# Mycolicibacterium smegmatis MSMEG_1366 (ABC transporter, ATP-binding protein) [A0QS64]

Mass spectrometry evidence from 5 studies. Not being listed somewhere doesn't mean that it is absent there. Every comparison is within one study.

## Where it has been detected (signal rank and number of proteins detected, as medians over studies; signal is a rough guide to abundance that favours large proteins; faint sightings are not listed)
cultured cells | #1000 of 3100 (4 studies, 700 to 1800)

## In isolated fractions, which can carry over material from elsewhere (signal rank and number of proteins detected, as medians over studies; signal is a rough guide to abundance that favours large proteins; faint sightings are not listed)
cultured cells, ribosomes | #880 of 3100 (1 study)

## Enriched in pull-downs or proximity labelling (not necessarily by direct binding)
HA-Mce4A pull-down vs HA control, in anti-HA immunoprecipitates from Mycolicibacterium smegmatis mc2155 cultures: 3.1x (n=2)